**I79_020426 – receptor protein-tyrosine kinase in Cricetulus griseus [G3IA10]**

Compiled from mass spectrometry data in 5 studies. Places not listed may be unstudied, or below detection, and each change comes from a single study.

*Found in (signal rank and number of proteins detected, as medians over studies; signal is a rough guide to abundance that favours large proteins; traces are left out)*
CHO-K1GS cells | no. 1200 of 4700 (1 study)
V79 cells | no. 840 of 2200 (1 study)
CHO cells | no. 770 of 1100 (1 study)
CHO-K1 cells | no. 1800 of 5000 (2 studies, 910 to 2600)

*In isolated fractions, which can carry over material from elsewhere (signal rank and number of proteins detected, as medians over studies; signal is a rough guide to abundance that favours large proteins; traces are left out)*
CHO cells, subcellular fractions pooled | no. 920 of 4600 (1 study)

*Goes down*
stationary phase (168 h) vs exponential growth phase (96 h), in non-antibody-producing CHO-K1GS cells grown in shake-flask culture: 1.8x (n=4)